## NEO1 – Neogenin, Macaca mulatta [F7ADF9]

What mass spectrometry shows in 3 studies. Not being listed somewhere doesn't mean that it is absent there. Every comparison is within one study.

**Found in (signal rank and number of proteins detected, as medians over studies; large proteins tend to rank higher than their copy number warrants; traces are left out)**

cerebrospinal fluid | no. 170 of 750 (1 study)
seminal plasma | no. 920 of 1600 (1 study)
hippocampus | no. 1800 of 5800 (1 study)
frontal pole | no. 2300 of 6000 (1 study)
superior temporal gyrus | no. 2300 of 6000 (1 study)
hypothalamus | no. 2400 of 6100 (1 study)
supramarginal gyrus | no. 2600 of 6200 (1 study)
aortic arch | no. 2900 of 4800 (1 study)
ileocecum | no. 3600 of 5300 (1 study)
pituitary gland | no. 4200 of 7200 (1 study)
adrenal gland | no. 4600 of 7100 (1 study)